== LhcII-1.3 – Chlorophyll a-b binding protein, chloroplastic, Chlamydomonas reinhardtii ==

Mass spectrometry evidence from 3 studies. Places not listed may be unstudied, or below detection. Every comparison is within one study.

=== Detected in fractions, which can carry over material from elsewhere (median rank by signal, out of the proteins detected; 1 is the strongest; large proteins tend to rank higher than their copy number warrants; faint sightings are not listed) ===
* cultured cells, membranes  rank 1 of 1800 (1 study)
* cultured cells, thylakoids  rank 12 of 2200 (1 study)
* thylakoids, BN-PAGE gel region  rank 10 of 820 (1 study)
* chloroplasts, thylakoid membranes  rank 8 of 380 (1 study)

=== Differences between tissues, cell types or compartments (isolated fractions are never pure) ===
* chloroplast membrane fractions from Chlamydomonas reinhardtii cells; low-density membrane vs thylakoid membrane: 45× lower (n=2)